LOC_Os10g37330 (Aldo/keto reductase family protein, putative, expressed), Oryza sativa

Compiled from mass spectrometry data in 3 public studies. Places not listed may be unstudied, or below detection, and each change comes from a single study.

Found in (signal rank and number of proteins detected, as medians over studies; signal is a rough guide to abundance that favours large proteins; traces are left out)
leaf [no. 1500 of 4500 (2 studies, 1300 to 1600)]
leaf (Oryza sativa with Magnaporthe oryzae) [no. 1600 of 2300 (1 study)]
shoot [no. 2900 of 4300 (1 study)]
shoot (Oryza sativa with Rhizoctonia solani) [no. 3000 of 4300 (1 study)]